== Glucosamine-6-phosphate isomerase (GNPDA2) in Gallus gallus ==

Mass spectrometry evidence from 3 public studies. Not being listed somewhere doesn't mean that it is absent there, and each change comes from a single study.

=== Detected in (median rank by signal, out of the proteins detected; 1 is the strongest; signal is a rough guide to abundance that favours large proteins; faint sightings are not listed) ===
• brain | #1800 of 6300 (1 study)
• chondrogenic micromass culture | #2500 of 5900 (1 study)
• liver | #3100 of 5300 (1 study)

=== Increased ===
• day 15 vs day 1 of chondrogenic culture — chondrogenic micromass cultures from chicken embryonic limb bud chondroprogenitor cells — 1.7× (n=3)
• day 6 vs day 1 of chondrogenic culture — chondrogenic micromass cultures from chicken embryonic limb bud chondroprogenitor cells — 1.9× (n=3)